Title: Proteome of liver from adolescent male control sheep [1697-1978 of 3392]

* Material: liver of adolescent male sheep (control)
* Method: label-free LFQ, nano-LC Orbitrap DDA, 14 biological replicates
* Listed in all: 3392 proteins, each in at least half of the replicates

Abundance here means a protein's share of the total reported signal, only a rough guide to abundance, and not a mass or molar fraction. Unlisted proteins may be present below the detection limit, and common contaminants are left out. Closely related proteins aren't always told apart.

* PDIA3 – Protein disulfide-isomerase from Sus scrofa | 24 ppm
* CREG1 – Cellular repressor of E1A stimulated genes 1 from Ovis aries | 24 ppm
* MGC159500 – MGC159500 protein from Bos taurus | 24 ppm
* KPNA4 – Importin subunit alpha from Bos taurus | 24 ppm
* CNPY3 – Canopy FGF signaling regulator 3 from Ovis aries | 24 ppm
* NAA25 – N(alpha)-acetyltransferase 25, NatB auxiliary subunit from Bos taurus | 24 ppm
* RSU1 – Ras suppressor protein 1 from Bos taurus | 24 ppm
* eIF2aK2 – Interferon-induced double-stranded RNA-activated protein kinase from Ovis aries | 24 ppm
* UBAC1 – UBA domain containing 1 from Bos taurus | 24 ppm
* ERAP1 – Aminopeptidase from Ovis aries | 24 ppm
* GALK2 – Galactokinase 2 from Bos taurus | 23 ppm
* ISYNA1 – Inositol-3-phosphate synthase 1 from Bos taurus | 23 ppm
* EIF3H – Eukaryotic translation initiation factor 3 subunit H from Bos taurus | 23 ppm
* GNAS – GNAS complex locus from Ovis aries | 23 ppm
* DNAJA3 – DnaJ heat shock protein family (Hsp40) member A3 from Bos taurus | 23 ppm
* TARDBP – TAR DNA binding protein from Bos taurus | 23 ppm
* NDUFB11 – Uncharacterized protein from Ovis aries | 23 ppm
* GARS – Glycyl-tRNA synthetase from Ovis aries | 23 ppm
* ITIH1 – Inter-alpha-trypsin inhibitor heavy chain 1 from Ovis aries | 23 ppm
* SERPIND1 – Serpin family D member 1 from Ovis aries | 23 ppm
* SERBP1 – SERPINE1 mRNA binding protein 1 from Bos taurus | 23 ppm
* STXBP2 – Syntaxin binding protein 2 from Ovis aries | 23 ppm
* LOC782884 – NADP-dependent oxidoreductase domain-containing protein from Bos taurus | 23 ppm
* TOR1AIP2 – Torsin 1A interacting protein 2 from Ovis aries | 23 ppm
* AIF1 – Allograft inflammatory factor 1 from Bos taurus | 23 ppm
* VPS4B – Vacuolar protein sorting-associated protein 4B from Bos taurus | 23 ppm
* GRPEL1 – GrpE protein homolog from Equus caballus | 23 ppm
* ACP1 – Acid phosphatase 1, soluble from Capra hircus | 23 ppm
* TINAGL1 – Tubulointerstitial nephritis antigen like 1 from Bos taurus | 23 ppm
* SNRPN – Small nuclear ribonucleoprotein-associated protein N from Bos taurus | 23 ppm
* CHD4 – Uncharacterized protein from Bos taurus | 23 ppm
* SEL1L – Uncharacterized protein from Bos taurus | 23 ppm
* EHD1 – EH domain-containing protein 1 from Bos taurus | 23 ppm
* GCN1 – GCN1, eIF2 alpha kinase activator homolog from Ovis aries | 22 ppm
* ARMC10 – Armadillo repeat containing 10 from Ovis aries | 22 ppm
* W5QB30 – Uncharacterized protein from Ovis aries | 22 ppm
* SLC35A3 – UDP-N-acetylglucosamine transporter from Bos taurus | 22 ppm
* FAHD1 – Oxaloacetate tautomerase FAHD1, mitochondrial from Bos taurus | 22 ppm
* NCBP1 – Nuclear cap binding protein subunit 1 from Ovis aries | 22 ppm
* RAB18 – Ras-related protein Rab-18 from Bos taurus | 22 ppm
* LOC513482 – LOC513482 protein from Bos taurus | 22 ppm
* NUMA1 – Nuclear mitotic apparatus protein 1 from Ovis aries | 22 ppm
* RPS28 – Small ribosomal subunit protein eS28 from Bos taurus | 22 ppm
* CLMN – Calmin from Ovis aries | 22 ppm
* PLBD1 – Phospholipase B-like from Ovis aries | 22 ppm
* EHHADH – Enoyl-CoA hydratase and 3-hydroxyacyl CoA dehydrogenase from Sus scrofa | 22 ppm
* W5P1Y2 – Uncharacterized protein from Ovis aries | 22 ppm
* ALDH16A1 – Aldehyde dehydrogenase 16 family member A1 from Sus scrofa | 22 ppm
* SEC16A – Protein transport protein sec16 from Ovis aries | 22 ppm
* EIF4H – Eukaryotic translation initiation factor 4H from Bos taurus | 22 ppm
* MYLK – Myosin light chain kinase, smooth muscle from Ovis aries | 22 ppm
* DLEC1 – Deleted in lung and esophageal cancer 1 from Bos taurus | 22 ppm
* C4BPA – Complement component 4 binding protein alpha from Ovis aries | 22 ppm
* PDS5A – PDS5 cohesin associated factor A from Ovis aries | 22 ppm
* COPZ1 – Coatomer subunit zeta-1 from Bos taurus | 22 ppm
* TM7SF2 – Delta(14)-sterol reductase TM7SF2 from Bos taurus | 22 ppm
* TXN2 – Thioredoxin, mitochondrial from Bos taurus | 22 ppm
* SEC23IP – SEC23 interacting protein from Ovis aries | 22 ppm
* RAB10 – RAB10, member RAS oncogene family from Bos taurus | 22 ppm
* SERPINB1 – Serpin peptidase inhibitor clade B ovalbumin member 1 from Ovis aries | 22 ppm
* THNSL2 – Threonine synthase like 2 from Ovis aries | 22 ppm
* PICALM – PICALM protein from Bos taurus | 22 ppm
* TN-X – Tenascin-X from Bos taurus | 21 ppm
* PSMB10 – Proteasome subunit beta type from Ovis aries | 21 ppm
* CUL4A – Cullin 4A from Bos taurus | 21 ppm
* NUDT13 – Nudix (Nucleoside diphosphate linked moiety X)-type motif 13 from Bos taurus | 21 ppm
* ILF2 – Interleukin enhancer binding factor 2 from Bos taurus | 21 ppm
* W5Q1I4 – Uncharacterized protein from Ovis aries | 21 ppm
* DDAH1 – N(G),N(G)-dimethylarginine dimethylaminohydrolase 1 from Bos taurus | 21 ppm
* RPL13A – Large ribosomal subunit protein uL13 from Bos taurus | 21 ppm
* ALYREF – THO complex subunit 4 from Bos taurus | 21 ppm
* PSMD8 – Proteasome 26S subunit, non-ATPase 8 from Bos taurus | 21 ppm
* TXNDC12 – Thioredoxin domain-containing protein 12 from Bos taurus | 21 ppm
* BBOX1 – Gamma-butyrobetaine hydroxylase 1 from Equus caballus | 21 ppm
* RBBP4 – Histone-binding protein RBBP4 from Bos taurus | 21 ppm
* TMEM43 – Transmembrane protein 43 from Ovis aries | 21 ppm
* FGF7 – Fibroblast growth factor 7 from Ovis aries | 21 ppm
* KTN1 – Kinectin 1 from Ovis aries | 21 ppm
* PAFAH1B1 – Platelet-activating factor acetylhydrolase IB subunit beta from Bos taurus | 21 ppm
* W5PWA2 – Uncharacterized protein from Ovis aries | 21 ppm
* CPNE3 – Copine 3 from Ovis aries | 21 ppm
* GORASP2 – Golgi reassembly stacking protein 2 from Sus scrofa | 21 ppm
* DDI2 – DNA damage inducible 1 homolog 2 from Ovis aries | 21 ppm
* RUVBL1 – RuvB-like helicase from Bos taurus | 21 ppm
* FBL – Fibrillarin from Ovis aries | 21 ppm
* MLEC – Malectin from Bos taurus | 21 ppm
* TOMM40 – Translocase of outer mitochondrial membrane 40 from Ovis aries | 21 ppm
* FIS1 – Mitochondrial fission 1 protein from Bos taurus | 21 ppm
* W5NTA0 – Uncharacterized protein from Ovis aries | 21 ppm
* TSPO – Translocator protein from Ovis aries | 21 ppm
* BUB3 – Mitotic checkpoint protein BUB3 from Bos taurus | 21 ppm
* SNRPE – Small nuclear ribonucleoprotein E from Bos taurus | 21 ppm
* TIMM9 – Translocase of inner mitochondrial membrane 9 from Sus scrofa | 20 ppm
* YWHAH – Tyrosine 3-monooxygenase/tryptophan 5-monooxygenase activation protein eta from Ovis aries | 20 ppm
* UFM1 – Ubiquitin-fold modifier 1 from Bos taurus | 20 ppm
* NAP1L4 – Nucleosome assembly protein 1-like 4 from Bos taurus | 20 ppm
* TALDO1 – Transaldolase from Ovis aries | 20 ppm
* PDCD6IP – Programmed cell death 6 interacting protein from Equus caballus | 20 ppm
* PPM1G – Protein phosphatase 1G from Bos taurus | 20 ppm
* PYCRL – Pyrroline-5-carboxylate reductase from Ovis aries | 20 ppm
* GART – Trifunctional purine biosynthetic protein adenosine-3 from Ovis aries | 20 ppm
* LGALS3BP – Galectin 3 binding protein from Ovis aries | 20 ppm
* PSMB5 – Proteasome subunit beta type-5 from Bos taurus | 20 ppm
* ACOT4 – Acyl-CoA thioesterase 4 from Ovis aries | 20 ppm
* SLC22A18 – Solute carrier family 22 member 18 from Bos taurus | 20 ppm
* SRP68 – Signal recognition particle subunit SRP68 from Ovis aries | 20 ppm
* TIMM50 – Mitochondrial import inner membrane translocase subunit TIM50 from Bos taurus | 20 ppm
* UDPGST2B31 – UDP-glucuronosyltransferase from Sus scrofa | 20 ppm
* ACIN1 – Apoptotic chromatin condensation inducer 1 from Ovis aries | 20 ppm
* MAN2C1 – Mannosidase alpha class 2C member 1 from Ovis aries | 20 ppm
* TBCA – Tubulin-specific chaperone A from Bos taurus | 20 ppm
* ENOPH1 – Enolase-phosphatase 1 from Ovis aries | 20 ppm
* SNX1 – Sorting nexin-1 from Bos taurus | 20 ppm
* CLUH – Clustered mitochondria protein homolog from Sus scrofa | 20 ppm
* FAU – Small ribosomal subunit protein eS30 from Bos taurus | 20 ppm
* HP1BP3 – Heterochromatin protein 1-binding protein 3 from Bos taurus | 20 ppm
* AUH – AU RNA binding methylglutaconyl-CoA hydratase from Sus scrofa | 20 ppm
* CFH – Complement factor H from Bos taurus | 19 ppm
* EIF2S2 – Eukaryotic translation initiation factor 2 subunit 2 from Bos taurus | 19 ppm
* MYRF – Myelin regulatory factor from Ovis aries | 19 ppm
* DYNLL1 – Dynein light chain 1, cytoplasmic from Bos taurus | 19 ppm
* XPO7 – Exportin 7 from Bos taurus | 19 ppm
* GSPT1 – G1 to S phase transition 1 from Bos taurus | 19 ppm
* PRKAR1A – cAMP-dependent protein kinase type I-alpha regulatory subunit from Bos taurus | 19 ppm
* APEX1 – DNA-(apurinic or apyrimidinic site) lyase from Ovis aries | 19 ppm
* RPA1 – Replication protein A subunit from Ovis aries | 19 ppm
* CDH2 – Cadherin 2 from Ovis aries | 19 ppm
* FAM136A – Protein FAM136A from Bos taurus | 19 ppm
* LRG1 – Leucine rich alpha-2-glycoprotein 1 from Ovis aries | 19 ppm
* NUDT9 – ADP-ribose pyrophosphatase from Ovis aries | 19 ppm
* MCCC1 – Methylcrotonoyl-CoA carboxylase 1 from Bos taurus | 19 ppm
* IFI30 – IFI30, lysosomal thiol reductase from Ovis aries | 19 ppm
* ARFGAP2 – ADP ribosylation factor GTPase activating protein 2 from Ovis aries | 19 ppm
* SPCS1 – Signal peptidase complex subunit 1 from Bos taurus | 19 ppm
* SACM1L – Phosphatidylinositol-3-phosphatase SAC1 from Bos taurus | 19 ppm
* EZR – Ezrin from Bos taurus | 19 ppm
* CCAR2 – Cell cycle and apoptosis regulator 2 from Ovis aries | 19 ppm
* PPP1CA – Serine/threonine-protein phosphatase from Sus scrofa | 19 ppm
* TPMT – Thiopurine S-methyltransferase from Capra hircus | 19 ppm
* DDX6 – DEAD-box helicase 6 from Bos taurus | 19 ppm
* KIF1B – Kinesin family member 1B from Equus caballus | 19 ppm
* LOC101114310 – 5-formyltetrahydrofolate cyclo-ligase from Bos taurus | 19 ppm
* AP1G1 – Adaptor related protein complex 1 gamma 1 subunit from Sus scrofa | 19 ppm
* RAP1B – Ras-related protein Rap-1b from Bos taurus | 19 ppm
* SUGT1 – Protein SGT1 homolog from Bos taurus | 19 ppm
* C1R – Complement C1r from Ovis aries | 19 ppm
* COX5B – Cytochrome c oxidase subunit 5B, mitochondrial from Bos taurus | 19 ppm
* F6QJJ4 – Uncharacterized protein from Equus caballus | 19 ppm
* SF3A3 – Splicing factor 3a subunit 3 from Bos taurus | 19 ppm
* LTF – Lactotransferrin from Ovis aries | 19 ppm
* RAB7A – Ras-related protein Rab-7a from Bos taurus | 19 ppm
* RAB11A – Ras-related protein Rab-11A from Bos taurus | 19 ppm
* PPP1R7 – Protein phosphatase 1 regulatory subunit 7 from Ovis aries | 19 ppm
* C1QB – Complement C1q B chain from Ovis aries | 19 ppm
* APOA4 – Apolipoprotein A-IV from Bos taurus | 19 ppm
* CBX5 – Chromobox-like protein 5 from Ovis aries | 19 ppm
* B5A5A9 – Tapasin from Ovis aries | 19 ppm
* E1BA06 – Hypoxanthine phosphoribosyltransferase from Bos taurus | 18 ppm
* RPE – Ribulose-phosphate 3-epimerase from Bos taurus | 18 ppm
* W5Q082 – Uncharacterized protein from Ovis aries | 18 ppm
* ABHD16A – Phosphatidylserine lipase ABHD16A from Bos taurus | 18 ppm
* INPP1 – Uncharacterized protein from Ovis aries | 18 ppm
* CISD2 – CDGSH iron-sulfur domain-containing protein 2 from Bos taurus | 18 ppm
* NDUFB5 – NADH:ubiquinone oxidoreductase subunit B5 from Ovis aries | 18 ppm
* TMEM14C – Transmembrane protein 14C from Bos taurus | 18 ppm
* HDLBP – High density lipoprotein binding protein from Bos taurus | 18 ppm
* HM13 – Histocompatibility minor 13 from Bos taurus | 18 ppm
* DCTN2 – Dynactin subunit 2 from Bos taurus | 18 ppm
* SNRPA1 – Small nuclear ribonucleoprotein polypeptide A from Sus scrofa | 18 ppm
* CASP7 – Caspase 7 from Capra hircus | 18 ppm
* PKP2 – Plakophilin 2 from Ovis aries | 18 ppm
* BCKDHB – Branched chain keto acid dehydrogenase E1 subunit beta from Ovis aries | 18 ppm
* UBR4 – Ubiquitin protein ligase E3 component n-recognin 4 from Ovis aries | 18 ppm
* CSNK2A1 – Casein kinase II subunit alpha from Bos taurus | 18 ppm
* CDH22 – Cadherin 22 from Bos taurus | 18 ppm
* PACSIN2 – Protein kinase C and casein kinase substrate in neurons 2 from Bos taurus | 18 ppm
* GLRX5 – GLRX5 protein from Bos taurus | 18 ppm
* CDH11 – Uncharacterized protein from Sus scrofa | 18 ppm
* PRDX6 – Peroxiredoxin 6 from Equus caballus | 18 ppm
* FASN – Fatty acid synthase from Capra hircus | 18 ppm
* URB2 – URB2 ribosome biogenesis 2 homolog (S. cerevisiae) from Bos taurus | 18 ppm
* COPS5 – COP9 signalosome subunit 5 from Bos taurus | 18 ppm
* EEA1 – Early endosome antigen 1 from Ovis aries | 18 ppm
* PTGS1 – Prostaglandin G/H synthase 1 from Ovis aries | 18 ppm
* CALCOCO1 – Calcium-binding and coiled-coil domain-containing protein 1 from Bos taurus | 18 ppm
* FAAH – Fatty acid amide hydrolase from Ovis aries | 18 ppm
* CADM1 – Cell adhesion molecule 1 from Sus scrofa | 18 ppm
* B6A7R0 – Tubulin alpha chain from Sus scrofa | 18 ppm
* CBX3 – Uncharacterized protein from Bos taurus | 18 ppm
* EIF4G2 – Eukaryotic translation initiation factor 4 gamma 2 from Bos taurus | 18 ppm
* PDCD6 – Uncharacterized protein from Equus caballus | 18 ppm
* RBM12B – RNA binding motif protein 12B from Bos taurus | 18 ppm
* NCL – Uncharacterized protein from Ovis aries | 18 ppm
* ARPC5L – Actin-related protein 2/3 complex subunit 5-like protein from Bos taurus | 18 ppm
* FN3K – Fructosamine 3 kinase from Bos taurus | 18 ppm
* SH3GL1 – SH3 domain containing GRB2 like 1, endophilin A2 from Ovis aries | 18 ppm
* MAGOH/MAGOHB – Protein mago nashi homolog from Bos taurus | 18 ppm
* SNRNP200 – Small nuclear ribonucleoprotein U5 subunit 200 from Bos taurus | 17 ppm
* SARDH – Uncharacterized protein from Sus scrofa | 17 ppm
* ALB – Albumin from Bos taurus | 17 ppm
* RPN2 – Ribophorin II from Equus caballus | 17 ppm
* TARS2 – Threonyl-tRNA synthetase 2, mitochondrial (putative) from Sus scrofa | 17 ppm
* RALY – RALY heterogeneous nuclear ribonucleoprotein from Ovis aries | 17 ppm
* ITIH1 – Inter-alpha-trypsin inhibitor heavy chain H1 from Bos taurus | 17 ppm
* SAMM50 – Sorting and assembly machinery component 50 homolog from Bos taurus | 17 ppm
* LOC101119895 – Protein HP-20 homolog from Bos taurus | 17 ppm
* LOC101102156 – Galectin from Ovis aries | 17 ppm
* COA7 – Cytochrome c oxidase assembly factor 7 (putative) from Sus scrofa | 17 ppm
* SNU13 – NHP2-like protein 1 from Bos taurus | 17 ppm
* LRBA – LPS responsive beige-like anchor protein from Ovis aries | 17 ppm
* HNRNPH3 – Heterogeneous nuclear ribonucleoprotein H3 from Equus caballus | 17 ppm
* MAPK1 – Mitogen-activated protein kinase 1 from Bos taurus | 17 ppm
* LAMB1 – Laminin subunit beta 1 from Equus caballus | 17 ppm
* COQ5 – 2-methoxy-6-polyprenyl-1,4-benzoquinol methylase, mitochondrial from Bos taurus | 17 ppm
* VTN – Vitronectin from Ovis aries | 17 ppm
* CCT2 – T-complex protein 1 subunit beta from Bos taurus | 17 ppm
* USP9X – Ubiquitin specific peptidase 9, X-linked from Bos taurus | 17 ppm
* NUP133 – Uncharacterized protein from Ovis aries | 17 ppm
* GOLGA2 – Uncharacterized protein from Bos taurus | 17 ppm
* TRIM25 – Tripartite motif containing 25 from Ovis aries | 17 ppm
* ACSM5 – Acyl-CoA synthetase medium chain family member 5 from Sus scrofa | 17 ppm
* DSP – Desmoplakin from Ovis aries | 17 ppm
* CCS – Copper chaperone for superoxide dismutase from Ovis aries | 17 ppm
* DAZAP1 – Uncharacterized protein from Sus scrofa | 17 ppm
* TF – Serotransferrin from Bos taurus | 17 ppm
* SEC11A – Signal peptidase complex catalytic subunit SEC11A from Bos taurus | 17 ppm
* THOC5 – THO complex subunit 5 homolog from Bos taurus | 17 ppm
* PEX11G – Peroxisomal biogenesis factor 11 gamma from Bos taurus | 17 ppm
* DNAJB11 – DnaJ-like protein subfamily B member 11-like protein from Equus caballus | 17 ppm
* LGALS8 – Galectin from Bos taurus | 17 ppm
* VAPA – Vesicle-associated membrane protein-associated protein A from Bos taurus | 17 ppm
* SUCLA2 – Succinate--CoA ligase [ADP-forming] subunit beta, mitochondrial from Bos taurus | 17 ppm
* NDUFB10 – NADH:ubiquinone oxidoreductase subunit B10 from Ovis aries | 17 ppm
* NUDC – Nuclear migration protein nudC from Bos taurus | 17 ppm
* MAVS – Mitochondrial antiviral signaling protein from Ovis aries | 17 ppm
* COL6A2 – Collagen type VI alpha 2 chain from Ovis aries | 17 ppm
* SERPIND1 – SERPIND1 protein from Bos taurus | 17 ppm
* M6PR – Cation-dependent mannose-6-phosphate receptor from Bos taurus | 17 ppm
* PRPSAP2 – Phosphoribosyl pyrophosphate synthetase associated protein 2 from Ovis aries | 17 ppm
* KHDRBS1 – KH RNA binding domain containing, signal transduction associated 1 from Bos taurus | 17 ppm
* ENPP1 – Ectonucleotide pyrophosphatase/phosphodiesterase 1 from Ovis aries | 17 ppm
* STAB1 – Stabilin 1 from Ovis aries | 17 ppm
* ACSL4 – ACSL4 protein from Bos taurus | 17 ppm
* FADD – FAS-associated death domain protein from Ovis aries | 17 ppm
* ABLIM1 – Actin binding LIM protein 1 from Ovis aries | 17 ppm
* ACAA1 – Acetyl-CoA acyltransferase 1 from Sus scrofa | 16 ppm
* CHORDC1 – Cysteine and histidine-rich domain-containing protein 1 from Bos taurus | 16 ppm
* SEPT9 – Septin 9 from Ovis aries | 16 ppm
* PAK2 – p21 (RAC1) activated kinase 2 from Sus scrofa | 16 ppm
* W5PAT6 – Uncharacterized protein from Ovis aries | 16 ppm
* STOML2 – Stomatin-like protein 2, mitochondrial from Bos taurus | 16 ppm
* MLIP – Muscular LMNA interacting protein from Ovis aries | 16 ppm
* CLIC1 – Chloride intracellular channel protein 1 from Bos taurus | 16 ppm
* KCTD12 – Potassium channel tetramerization domain containing 12 from Bos taurus | 16 ppm
* RAB32 – RAB32, member RAS oncogene family from Bos taurus | 16 ppm
* CSTF2 – Cleavage stimulation factor subunit 2 from Bos taurus | 16 ppm
* SLC39A14 – Metal cation symporter ZIP14 from Bos taurus | 16 ppm
* NECTIN2 – Nectin cell adhesion molecule 2 from Ovis aries | 16 ppm
* CTSH – Cathepsin H from Capra hircus | 16 ppm
* ALG2 – ALG2, alpha-1,3/1,6-mannosyltransferase from Ovis aries | 16 ppm
* pol – Pol polyprotein from Equine infectious anemia virus | 16 ppm
* LOC101113728 – Clusterin from Ovis aries | 16 ppm
* W5NPU0 – Uncharacterized protein from Ovis aries | 16 ppm
* RPL35A – Large ribosomal subunit protein eL33 from Bos taurus | 16 ppm
* NUDT16 – U8 snoRNA-decapping enzyme from Ovis aries | 16 ppm
* KNG1 – Kininogen 1 from Ovis aries | 16 ppm
* W5Q8S1 – Uncharacterized protein from Ovis aries | 16 ppm
* PFAS – Phosphoribosylformylglycinamidine synthase from Bos taurus | 16 ppm
* RANBP2 – RAN binding protein 2 from Ovis aries | 16 ppm
* C1orf27 – Chromosome 1 open reading frame 27 from Ovis aries | 16 ppm
* DNMT1 – DNA (cytosine-5)-methyltransferase from Ovis aries | 16 ppm
* AGL – Glycogen debranching enzyme from Equus caballus | 16 ppm
* FLII – FLII, actin remodeling protein from Bos taurus | 16 ppm
* SCRN3 – Secernin 3 from Ovis aries | 16 ppm
* RNH1 – Ribonuclease inhibitor from Sus scrofa | 16 ppm
* SRSF3 – Serine/arginine-rich splicing factor 3 from Bos taurus | 16 ppm
* TGM2 – Protein-glutamine gamma-glutamyltransferase 2 from Bos taurus | 16 ppm
* G3MXV4 – Uncharacterized protein from Bos taurus | 16 ppm
* AMPD2 – AMP deaminase from Bos taurus | 16 ppm
* UQCR10 – Ubiquinol-cytochrome c reductase complex from Sus scrofa | 16 ppm
* L3 – Hexon protein from Porcine adenovirus A serotype 3 | 16 ppm
* LMNA – Lamin A/C from Bos taurus | 16 ppm